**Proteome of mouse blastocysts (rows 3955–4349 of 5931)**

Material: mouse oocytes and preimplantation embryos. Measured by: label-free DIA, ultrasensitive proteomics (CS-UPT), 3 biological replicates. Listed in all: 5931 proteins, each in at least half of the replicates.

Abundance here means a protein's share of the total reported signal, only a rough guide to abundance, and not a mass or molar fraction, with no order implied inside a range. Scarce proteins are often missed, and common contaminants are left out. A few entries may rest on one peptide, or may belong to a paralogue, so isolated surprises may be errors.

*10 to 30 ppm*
gene	accession	description
Aagab	Q8R2R3	Alpha- and gamma-adaptin-binding protein p34
Abcb6	Q9DC29	ATP-binding cassette sub-family B member 6
Abcc1	O35379	Multidrug resistance-associated protein 1
Ahcyl1	Q80SW1	S-adenosylhomocysteine hydrolase-like protein 1
Airim	Q499E6	AFG2-interacting ribosome maturation factor
Akap10	O88845	A-kinase anchor protein 10, mitochondrial
Aktip	Q64362	AKT-interacting protein
Aldoc	P05063	Fructose-bisphosphate aldolase C
Ambra1	A2AH22	Activating molecule in BECN1-regulated autophagy protein 1
Ankrd13a	Q80UP5	Ankyrin repeat domain-containing protein 13A
Ankrd44	B2RXR6	Serine/threonine-protein phosphatase 6 regulatory ankyrin repeat subunit B
Ano6	Q6P9J9	Anoctamin-6
Anxa3	O35639	Annexin A3
Arfgap3	Q9D8S3	ADP-ribosylation factor GTPase-activating protein 3
Arhgap10	Q6Y5D8	Rho GTPase-activating protein 10
Arhgap28	Q8BN58	Rho GTPase-activating protein 28
Arnt	P53762	Aryl hydrocarbon receptor nuclear translocator
Arrb2	Q91YI4	Beta-arrestin-2
Asah1	Q9WV54	Acid ceramidase
Ascc2	Q91WR3	Activating signal cointegrator 1 complex subunit 2
Atf6	F6VAN0	Cyclic AMP-dependent transcription factor ATF-6 alpha
Atox1	O08997	Copper transport protein ATOX1
Avl9	Q80U56	Late secretory pathway protein AVL9 homolog
B2m	P01887	Beta-2-microglobulin
Babam1	Q3UI43	BRISC and BRCA1-A complex member 1
Bag5	Q8CI32	BAG family molecular chaperone regulator 5
Bcl2l1	Q64373	Bcl-2-like protein 1
Bet1	O35623	BET1 homolog
Brd3	Q8K2F0	Bromodomain-containing protein 3
Btbd10	Q80X66	BTB/POZ domain-containing protein 10
C2cd5	Q7TPS5	C2 domain-containing protein 5
Capn2	O08529	Calpain-2 catalytic subunit
Casp7	P97864	Caspase-7
Casp9	Q8C3Q9	Caspase-9
Cbs	Q91WT9	Cystathionine beta-synthase
Ccdc137	Q8R0K4	Coiled-coil domain-containing protein 137
Ccdc59	Q8R2N0	Thyroid transcription factor 1-associated protein 26
Ccdc97	Q9DBT3	Coiled-coil domain-containing protein 97
Ccnb1	P24860	G2/mitotic-specific cyclin-B1
Cd82	P40237	CD82 antigen
Cdc25c	P48967	M-phase inducer phosphatase 3
Cdc37l1	Q9CZP7	Hsp90 co-chaperone Cdc37-like 1
Cdc42ep5	Q9Z0X0	Cdc42 effector protein 5
Cfap97	Q6ZPR1	Cilia- and flagella-associated protein 97
Chaf1a	Q9QWF0	Chromatin assembly factor 1 subunit A
Chchd1	Q9CQA6	Small ribosomal subunit protein mS37
Chd7	A2AJK6	Chromodomain-helicase-DNA-binding protein 7
Ciapin1	Q8WTY4	Anamorsin
Clcc1	Q99LI2	Chloride channel CLIC-like protein 1
Clcn7	O70496	H(+)/Cl(-) exchange transporter 7
Clic3	Q9D7P7	Chloride intracellular channel protein 3
Clk1	P22518	Dual specificity protein kinase CLK1
Cmtm6	Q9CZ69	CKLF-like MARVEL transmembrane domain-containing protein 6
Commd5	Q8R395	COMM domain-containing protein 5
Coq5	Q9CXI0	2-methoxy-6-polyprenyl-1,4-benzoquinol methylase, mitochondrial
Cotl1	Q9CQI6	Coactosin-like protein
Cox15	Q8BJ03	Heme A synthase COX15
Cr1l	Q64735	Complement component receptor 1-like protein
Crabp2	P22935	Cellular retinoic acid-binding protein 2
Creb1	Q01147	Cyclic AMP-responsive element-binding protein 1
Creld2	Q9CYA0	Protein disulfide isomerase Creld2
Crtap	Q9CYD3	Cartilage-associated protein
Csf3r	P40223	Granulocyte colony-stimulating factor receptor
Csnk1g1	Q8BTH8	Casein kinase I isoform gamma-1
Cttnbp2nl	Q99LJ0	CTTNBP2 N-terminal-like protein
D2hgdh	Q8CIM3	D-2-hydroxyglutarate dehydrogenase, mitochondrial
Dag1	Q62165	Dystroglycan 1
Dapk3	O54784	Death-associated protein kinase 3
Ddhd1	Q80YA3	Phospholipase DDHD1
Ddx50	Q99MJ9	ATP-dependent RNA helicase DDX50
Dennd11	Q3UHG7	DENN domain-containing protein 11
Deptor	Q570Y9	DEP domain-containing mTOR-interacting protein
Dhx33	Q80VY9	ATP-dependent RNA helicase DHX33
Dhx57	Q6P5D3	Putative ATP-dependent RNA helicase DHX57
Dnlz	Q9D113	DNL-type zinc finger protein
Dtnbp1	Q91WZ8	Dysbindin
Dvl2	Q60838	Segment polarity protein dishevelled homolog DVL-2
Dym	Q8CHY3	Dymeclin
Dyrk1a	Q61214	Dual specificity tyrosine-phosphorylation-regulated kinase 1A
Ebpl	Q9D0P0	Emopamil-binding protein-like
Elp2	Q91WG4	Elongator complex protein 2
Emc4	Q9CZX9	ER membrane protein complex subunit 4
Eml4	Q3UMY5	Echinoderm microtubule-associated protein-like 4
Epb41l4b	Q9JMC8	Band 4.1-like protein 4B
Epg5	Q80TA9	Ectopic P granules protein 5 homolog
Epha4	Q03137	Ephrin type-A receptor 4
Epn2	Q8CHU3	Epsin-2
Ergic2	Q9CR89	Endoplasmic reticulum-Golgi intermediate compartment protein 2
Exoc3	Q6KAR6	Exocyst complex component 3
Exoc4	O35382	Exocyst complex component 4
Faim	Q9WUD8	Fas apoptotic inhibitory molecule 1
Fam118a	Q91YN1	Protein FAM118A
Fam241b	Q9D882	Protein FAM241B
Fam76b	Q80XP8	Protein FAM76B
Fam83g	Q5SWY7	Protein FAM83G
Farp1	F8VPU2	FERM, ARHGEF and pleckstrin domain-containing protein 1
Fbxl19	Q6PB97	F-box/LRR-repeat protein 19
Fcsk	Q7TMC8	L-fucose kinase
Fdx1	P46656	Adrenodoxin, mitochondrial
Fhod3	Q76LL6	FH1/FH2 domain-containing protein 3
Fis1	Q9CQ92	Mitochondrial fission 1 protein
Fkbp15	Q6P9Q6	FK506-binding protein 15
Fmnl2	A2APV2	Formin-like protein 2
Fn3krp	Q8K274	Ketosamine-3-kinase
Folr1	P35846	Folate receptor alpha
Frmd8	Q3UFK8	FERM domain-containing protein 8
Fuca2	Q99KR8	Plasma alpha-L-fucosidase
Fut11	Q8BHC9	GDP-fucose protein O-fucosyltransferase 4
Galk2	Q68FH4	N-acetylgalactosamine kinase
Gdi1	P50396	Rab GDP dissociation inhibitor alpha
Gdpgp1	Q3TLS3	GDP-D-glucose phosphorylase 1
Gemin6	Q9CX53	Gem-associated protein 6
Gmeb2	P58929	Glucocorticoid modulatory element-binding protein 2
Gmppa	Q922H4	Mannose-1-phosphate guanylyltransferase regulatory subunit alpha
Gnpat	P98192	Dihydroxyacetone phosphate acyltransferase
Gns	Q8BFR4	N-acetylglucosamine-6-sulfatase
Golph3	Q9CRA5	Golgi phosphoprotein 3
Gopc	Q8BH60	Golgi-associated PDZ and coiled-coil motif-containing protein
Gpc4	P51655	Glypican-4
Gpn3	Q9D3W4	GPN-loop GTPase 3
Grb7	Q03160	Growth factor receptor-bound protein 7
Gsk3a	Q2NL51	Glycogen synthase kinase-3 alpha
Gstp2	P46425	Glutathione S-transferase P 2
Gtf2a1	Q99PM3	Transcription initiation factor IIA subunit 1
Gtf2h1	Q9DBA9	General transcription factor IIH subunit 1
H2-K1	P01902	H-2 class I histocompatibility antigen, K-D alpha chain
H2ax	P27661	Histone H2AX
Hagh	Q99KB8	Hydroxyacylglutathione hydrolase, mitochondrial
Hdac3	O88895	Histone deacetylase 3
Hdhd3	Q9CYW4	Haloacid dehalogenase-like hydrolase domain-containing protein 3
Hectd3	Q3U487	E3 ubiquitin-protein ligase HECTD3
Hid1	Q8R1F6	Protein HID1
Hikeshi	Q9DD02	Protein Hikeshi
Hirip3	Q8BLH7	HIRA-interacting protein 3
Hspa13	Q8BM72	Heat shock 70 kDa protein 13
Ift25	Q9D6H2	Intraflagellar transport protein 25 homolog
Inha	Q04997	Inhibin alpha chain
Ino80c	Q8BHA0	INO80 complex subunit C
Inpp5k	Q8C5L6	Inositol polyphosphate 5-phosphatase K
Ints4	Q8CIM8	Integrator complex subunit 4
Irf3	P70671	Interferon regulatory factor 3
Itfg1	Q99KW9	T-cell immunomodulatory protein
Itpk1	Q8BYN3	Inositol-tetrakisphosphate 1-kinase
Kctd10	Q922M3	BTB/POZ domain-containing adapter for CUL3-mediated RhoA degradation protein 3
Kit	P05532	Mast/stem cell growth factor receptor Kit
Lad1	P57016	Ladinin-1
Lamc1	P02468	Laminin subunit gamma-1
Lamtor3	O88653	Ragulator complex protein LAMTOR3
Laptm4a	Q60961	Lysosomal-associated transmembrane protein 4A
Ldah	Q8BVA5	Lipid droplet-associated hydrolase
Ldhd	Q7TNG8	Probable D-lactate dehydrogenase, mitochondrial
Lemd2	Q6DVA0	LEM domain-containing protein 2
Leng1	Q9DB98	Leukocyte receptor cluster member 1 homolog
Lgals3	P16110	Galectin-3
Lnpep	Q8C129	Leucyl-cystinyl aminopeptidase
Lyrm7	Q9DA03	Complex III assembly factor LYRM7
Mad2l1bp	Q9DCX1	MAD2L1-binding protein
Magi1	Q6RHR9	Membrane-associated guanylate kinase, WW and PDZ domain-containing protein 1
Mapk8ip3	Q9ESN9	C-Jun-amino-terminal kinase-interacting protein 3
Mapre3	Q6PER3	Microtubule-associated protein RP/EB family member 3
Mbip	Q99LQ1	MAP3K12-binding inhibitory protein 1
Mcrip2	Q9CQB2	MAPK regulated corepressor interacting protein 2
Med15	Q924H2	Mediator of RNA polymerase II transcription subunit 15
Melk	Q61846	Maternal embryonic leucine zipper kinase
Mettl3	Q8C3P7	N(6)-adenosine-methyltransferase catalytic subunit METTL3
Mff	Q6PCP5	Mitochondrial fission factor
Mid1	O70583	E3 ubiquitin-protein ligase Midline-1
Mmut	P16332	Methylmalonyl-CoA mutase, mitochondrial
Mrm3	Q5ND52	rRNA methyltransferase 3, mitochondrial
Mrpl2	Q9D773	Large ribosomal subunit protein uL2m
Mrpl48	Q8JZS9	Large ribosomal subunit protein mL48
Mrps2	Q924T2	Small ribosomal subunit protein uS2m
Mrps9	Q9D7N3	Small ribosomal subunit protein uS9m
Mrrf	Q9D6S7	Ribosome-recycling factor, mitochondrial
Mta1	Q8K4B0	Metastasis-associated protein MTA1
Mtcl2	E1U8D0	Microtubule cross-linking factor 2
Mtfr1	Q99MB2	Mitochondrial fission regulator 1
Mthfd2	P18155	Bifunctional methylenetetrahydrofolate dehydrogenase/cyclohydrolase, mitochondrial
Mtnd4	P03911	NADH-ubiquinone oxidoreductase chain 4
Mtss1	Q8R1S4	Protein MTSS 1
Myh14	Q6URW6	Myosin-14
Myo19	Q5SV80	Unconventional myosin-XIX
Myo5a	Q99104	Unconventional myosin-Va
Naaa	Q9D7V9	N-acylethanolamine-hydrolyzing acid amidase
Nabp1	Q8BGW5	SOSS complex subunit B2
Napsa	O09043	Napsin-A
Nat9	Q3UG98	Alpha/beta-tubulin-N-acetyltransferase 9
Ncbp1	Q3UYV9	Nuclear cap-binding protein subunit 1
Nccrp1	G3X9C2	F-box only protein 50
Ndfip1	Q8R0W6	NEDD4 family-interacting protein 1
Ndufa1	O35683	NADH dehydrogenase [ubiquinone] 1 alpha subcomplex subunit 1
Ndufa5	Q9CPP6	NADH dehydrogenase [ubiquinone] 1 alpha subcomplex subunit 5
Ndufb7	Q9CR61	NADH dehydrogenase [ubiquinone] 1 beta subcomplex subunit 7
Ndufs6	P52503	NADH dehydrogenase [ubiquinone] iron-sulfur protein 6, mitochondrial
Necap2	Q9D1J1	Adaptin ear-binding coat-associated protein 2
Nek6	Q9ES70	Serine/threonine-protein kinase Nek6
Ngef	Q8CHT1	Ephexin-1
Niban2	Q8R1F1	Protein Niban 2
Ninj2	Q9JL89	Ninjurin-2
Nisch	Q80TM9	Nischarin
Nkap	Q9D0F4	NF-kappa-B-activating protein
Nr5a2	P45448	Nuclear receptor subfamily 5 group A member 2
Nrbf2	Q8VCQ3	Nuclear receptor-binding factor 2
Nrbp1	Q99J45	Nuclear receptor-binding protein
Nsd1	O88491	Histone-lysine N-methyltransferase, H3 lysine-36 specific
Nsun4	Q9CZ57	5-cytosine rRNA methyltransferase NSUN4
Nt5dc1	Q8C5P5	5'-nucleotidase domain-containing protein 1
Ntan1	Q64311	Protein N-terminal asparagine amidohydrolase
Nudt19	P11930	Acyl-coenzyme A diphosphatase NUDT19
Nup188	Q6ZQH8	Nucleoporin NUP188
Nup210	Q9QY81	Nuclear pore membrane glycoprotein 210
Oaz3	Q9R109	Ornithine decarboxylase antizyme 3
Ogfod3	Q9D136	2-oxoglutarate and iron-dependent oxygenase domain-containing protein 3
Ogfr	Q99PG2	Opioid growth factor receptor
Os9	Q8K2C7	Protein OS-9
Osbpl2	Q8BX94	Oxysterol-binding protein-related protein 2
Ostc	Q78XF5	Oligosaccharyltransferase complex subunit OSTC
Pabpn1l	Q5XFR0	Embryonic polyadenylate-binding protein 2
Paip1	Q8VE62	Polyadenylate-binding protein-interacting protein 1
Pbrm1	Q8BSQ9	Protein polybromo-1
Pcif1	P59114	mRNA (2'-O-methyladenosine-N(6)-)-methyltransferase
Pcyt1b	Q811Q9	Choline-phosphate cytidylyltransferase B
Pde6d	O55057	Retinal rod rhodopsin-sensitive cGMP 3',5'-cyclic phosphodiesterase subunit delta
Pet117	P0DJF2	Protein PET117 homolog, mitochondrial
Pex12	Q8VC48	Peroxisome assembly protein 12
Pex3	Q9QXY9	Peroxisomal biogenesis factor 3
Pfkp	Q9WUA3	ATP-dependent 6-phosphofructokinase, platelet type
Pias1/Pias2	O88907	E3 SUMO-protein ligase PIAS1
Pik3c2a	Q61194	Phosphatidylinositol 4-phosphate 3-kinase C2 domain-containing subunit alpha
Pip4p2	Q9CZX7	Type 2 phosphatidylinositol 4,5-bisphosphate 4-phosphatase
Pkn1	P70268	Serine/threonine-protein kinase N1
Pogz	Q8BZH4	Pogo transposable element with ZNF domain
Pole	Q9WVF7	DNA polymerase epsilon catalytic subunit A
Pole2	O54956	DNA polymerase epsilon subunit 2
Pole3	Q9JKP7	DNA polymerase epsilon subunit 3
Pop4	Q9CR08	Ribonuclease P protein subunit p29
Pou2f1	P25425	POU domain, class 2, transcription factor 1
Ppp1r11	Q8K1L5	E3 ubiquitin-protein ligase PPP1R11
Pramel7	Q810Y8	Preferentially expressed antigen in melanoma-like protein 7
Prelid2	Q0VBB0	PRELI domain-containing protein 2
Prim2	P33610	DNA primase large subunit
Prpf18	Q8BM39	Pre-mRNA-splicing factor 18
Prpsap1	Q9D0M1	Phosphoribosyl pyrophosphate synthase-associated protein 1
Pstk	Q8BP74	L-seryl-tRNA(Sec) kinase
Ptp4a2	O70274	Protein tyrosine phosphatase type IVA 2
Pttg1	Q9CQJ7	Securin
Pxk	Q8BX57	PX domain-containing protein kinase-like protein
Pycr2	Q922Q4	Pyrroline-5-carboxylate reductase 2
Q9CRC3	Q9CRC3	UPF0235 protein C15orf40 homolog
Q9D9H8	Q9D9H8	Mitochondrial protein C2orf69 homolog
R3hdm2	Q80TM6	R3H domain-containing protein 2
Rab11fip4	Q8BQP8	Rab11 family-interacting protein 4
Rab11fip5	Q8R361	Rab11 family-interacting protein 5
Rab22a	P35285	Ras-related protein Rab-22A
Rab3d	P35276	Ras-related protein Rab-3D
Rabep1	O35551	Rab GTPase-binding effector protein 1
Rabgap1	A2AWA9	Rab GTPase-activating protein 1
Rad51	Q08297	DNA repair protein RAD51 homolog 1
Rad51d	O55230	DNA repair protein RAD51 homolog 4
Ralgps2	Q9ERD6	Ras-specific guanine nucleotide-releasing factor RalGPS2
Rbm10	Q99KG3	RNA-binding protein 10
Rbm45	Q8BHN5	RNA-binding protein 45
Rchy1	Q9CR50	RING finger and CHY zinc finger domain-containing protein 1
Rdh14	Q9ERI6	Retinol dehydrogenase 14
Reep6	Q9JM62	Receptor expression-enhancing protein 6
Rest	Q8VIG1	RE1-silencing transcription factor
Rhbdf2	Q80WQ6	Inactive rhomboid protein 2
Rnaseh2a	Q9CWY8	Ribonuclease H2 subunit A
Rnf20	Q5DTM8	E3 ubiquitin-protein ligase BRE1A
Rnf25	Q9QZR0	E3 ubiquitin-protein ligase RNF25
Sardh	Q99LB7	Sarcosine dehydrogenase, mitochondrial
Scarb2	O35114	Lysosome membrane protein 2
Scfd2	Q8BTY8	Sec1 family domain-containing protein 2
Scrib	Q80U72	Protein scribble homolog
Scyl1	Q9EQC5	N-terminal kinase-like protein
Sdhaf3	Q8BQU3	Succinate dehydrogenase assembly factor 3, mitochondrial
Sdhc	Q9CZB0	Succinate dehydrogenase cytochrome b560 subunit, mitochondrial
Sec61g	P60060	Protein transport protein Sec61 subunit gamma
Selenoi	Q80TA1	Ethanolaminephosphotransferase 1
Selenos	Q9BCZ4	Selenoprotein S
Serpinh1	P19324	Serpin H1
Setd6	Q9CWY3	N-lysine methyltransferase SETD6
Setdb1	O88974	Histone-lysine N-methyltransferase SETDB1
Sgo2a	Q7TSY8	Shugoshin 2A
Shb	Q6PD21	SH2 domain-containing adapter protein B
Shc1	P98083	SHC-transforming protein 1
Shroom2	A2ALU4	Protein Shroom2
Shroom3	Q9QXN0	Protein Shroom3
Sidt2	Q8CIF6	SID1 transmembrane family member 2
Sirt4	Q8R216	NAD-dependent protein lipoamidase sirtuin-4, mitochondrial
Sirt6	P59941	NAD-dependent protein deacylase sirtuin-6
Slain2	Q8CI08	SLAIN motif-containing protein 2
Slc12a6	Q924N4	Solute carrier family 12 member 6
Slc27a1	Q60714	Long-chain fatty acid transport protein 1
Slc38a10	Q5I012	Solute carrier family 38 member 10
Slc38a7	Q8BWH0	Sodium-coupled neutral amino acid transporter 7
Slc4a11	A2AJN7	Solute carrier family 4 member 11
Slc4a7	Q8BTY2	Sodium bicarbonate cotransporter 3
Slc9a8	Q8R4D1	Sodium/hydrogen exchanger 8
Smarca2	Q6DIC0	SWI/SNF-related matrix-associated actin-dependent regulator of chromatin subfamily A member 2
Smn1	P97801	Survival motor neuron protein
Smpd2	O70572	Sphingomyelin phosphodiesterase 2
Snapin	Q9Z266	SNARE-associated protein Snapin
Snrpf	P62307	Small nuclear ribonucleoprotein F
Snx17	Q8BVL3	Sorting nexin-17
Sphk2	Q9JIA7	Sphingosine kinase 2
Spindoc	Q05AH6	Spindlin interactor and repressor of chromatin-binding protein
Spint2	Q9WU03	Kunitz-type protease inhibitor 2
Spp2	Q8K1I3	Secreted phosphoprotein 24
Stag1	Q9D3E6	Cohesin subunit SA-1
Stg	Q8BM15	Uncharacterized protein C6orf15 homolog
Stn1	Q8K2X3	CST complex subunit STN1
Stom	P54116	Stomatin
Sumf2	Q8BPG6	Inactive C-alpha-formylglycine-generating enzyme 2
Sycp2l	A0A0M3U1B0	Synaptonemal complex protein 2-like
Sytl4	Q9R0Q1	Synaptotagmin-like protein 4
Szt2	A2A9C3	KICSTOR complex protein SZT2
Tab3	Q571K4	TGF-beta-activated kinase 1 and MAP3K7-binding protein 3
Tacc1	Q6Y685	Transforming acidic coiled-coil-containing protein 1
Taco1	Q8K0Z7	Translational activator of cytochrome c oxidase 1
Taf5	Q8C092	Transcription initiation factor TFIID subunit 5
Taf6	Q62311	Transcription initiation factor TFIID subunit 6
Taf9	Q8VI33	Transcription initiation factor TFIID subunit 9
Tanc1	Q0VGY8	Protein TANC1
Tango2	P54797	Transport and Golgi organization 2 homolog
Tasor2	Q5DTT3	Protein TASOR 2
Tbc1d10b	Q8BHL3	TBC1 domain family member 10B
Tbc1d9b	Q5SVR0	TBC1 domain family member 9B
Tenm4	Q3UHK6	Teneurin-4
Tex30	Q3TUU5	Testis-expressed protein 30
Tfe3	Q64092	Transcription factor E3
Thoc7	Q7TMY4	THO complex subunit 7 homolog
Tiam1	Q60610	Rho guanine nucleotide exchange factor TIAM1
Ticrr	Q8BQ33	Treslin
Timm22	Q9CQ85	Mitochondrial import inner membrane translocase subunit Tim22
Tk1	P04184	Thymidine kinase, cytosolic
Tmed1	Q3V009	Transmembrane emp24 domain-containing protein 1
Tmed3	Q78IS1	Transmembrane emp24 domain-containing protein 3
Tmem131	O70472	Transmembrane protein 131
Tmem143	Q8VD26	Transmembrane protein 143
Tmx4	Q8C0L0	Thioredoxin-related transmembrane protein 4
Tnip1	Q9WUU8	TNFAIP3-interacting protein 1
Tnpo2	Q99LG2	Transportin-2
Toe1	Q9D2E2	Target of EGR1 protein 1
Top3a	O70157	DNA topoisomerase 3-alpha
Tp53bp1	P70399	TP53-binding protein 1
Traf2	P39429	TNF receptor-associated factor 2
Tram1	Q91V04	Translocating chain-associated membrane protein 1
Trappc12	Q8K2L8	Trafficking protein particle complex subunit 12
Trappc2	Q9CQP2	Trafficking protein particle complex subunit 2
Trub1	Q8C0D0	Pseudouridylate synthase TRUB1
Ttc39b	Q8BYY4	Tetratricopeptide repeat protein 39B
Ttpal	Q9D3D0	Alpha-tocopherol transfer protein-like
Tut4	B2RX14	Terminal uridylyltransferase 4
Txn2	P97493	Thioredoxin, mitochondrial
Txndc15	Q6P6J9	Thioredoxin domain-containing protein 15
Tyw1	Q8BJM7	S-adenosyl-L-methionine-dependent tRNA 4-demethylwyosine synthase TYW1
Ubac1	Q8VDI7	Ubiquitin-associated domain-containing protein 1
Ube2a	Q9Z255	Ubiquitin-conjugating enzyme E2 A
Ubl3	Q9Z2M6	Ubiquitin-like protein 3
Ubr2	Q6WKZ8	E3 ubiquitin-protein ligase UBR2
Ubtd1	Q91WB7	Ubiquitin domain-containing protein 1
Ugcg	O88693	Ceramide glucosyltransferase
Uqcc1	Q9CWU6	Ubiquinol-cytochrome c reductase complex assembly factor 1
Urb1	Q571H0	Nucleolar pre-ribosomal-associated protein 1
Urod	P70697	Uroporphyrinogen decarboxylase
Usp2	O88623	Ubiquitin carboxyl-terminal hydrolase 2
Usp24	B1AY13	Ubiquitin carboxyl-terminal hydrolase 24
Usp30	Q3UN04	Ubiquitin carboxyl-terminal hydrolase 30
Usp37	Q8C0R0	Ubiquitin carboxyl-terminal hydrolase 37
Vamp4	O70480	Vesicle-associated membrane protein 4
Vcpkmt	Q8C436	Protein N-lysine methyltransferase METTL21D
Vps13a	Q5H8C4	Intermembrane lipid transfer protein VPS13A
Vps18	Q8R307	Vacuolar protein sorting-associated protein 18 homolog
Vps25	Q9CQ80	Vacuolar protein-sorting-associated protein 25
Vps37b	Q8R0J7	Vacuolar protein sorting-associated protein 37B
Vps53	Q8CCB4	Vacuolar protein sorting-associated protein 53 homolog
Vps72	Q62481	Vacuolar protein sorting-associated protein 72 homolog
Vps9d1	Q8C190	VPS9 domain-containing protein 1
Wdr4	Q9EP82	tRNA (guanine-N(7)-)-methyltransferase non-catalytic subunit WDR4
Wdr45b	Q9CR39	WD repeat domain phosphoinositide-interacting protein 3
Wdr75	Q3U821	WD repeat-containing protein 75
Wrnip1	Q91XU0	ATPase WRNIP1
Xrcc4	Q924T3	DNA repair protein XRCC4
Ypel5	P62700	Protein yippee-like 5
Zar1	Q80SU3	Zygote arrest protein 1
Zbtb7b	Q64321	Zinc finger and BTB domain-containing protein 7B
Zfand5	O88878	AN1-type zinc finger protein 5
Zfyve16	Q80U44	Zinc finger FYVE domain-containing protein 16
Zfyve21	Q8VCM3	Zinc finger FYVE domain-containing protein 21
Zgpat	Q8VDM1	Zinc finger CCCH-type with G patch domain-containing protein
Znf385a	Q8VD12	Zinc finger protein 385A
Znf48	Q3US17	Zinc finger protein 48
Znf513	Q6PD29	Zinc finger protein 513
Zwint	Q9CQU5	Outer kinetochore KNL1 complex subunit ZWINT